**Dimethylarginine dimethylaminohydrolase 2 (ddah2), Danio rerio [A5PN62]**

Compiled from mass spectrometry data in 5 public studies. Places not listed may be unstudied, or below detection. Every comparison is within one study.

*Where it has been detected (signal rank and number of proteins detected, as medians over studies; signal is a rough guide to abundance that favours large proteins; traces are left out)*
- liver	#1000 of 5200 (1 study)
- ventricle	#1900 of 5000 (1 study)
- atrium	#2000 of 5300 (1 study)
- PAC2 cells	#2300 of 6400 (1 study)
- eye	#1500 of 2700 (1 study)
- larval trunk	#3400 of 5700 (1 study)

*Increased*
- day 28 (late stationary phase) vs day 4 (early exponential phase) — zebrafish PAC2 embryonic cell line cultured cells — 2.1x (n=3)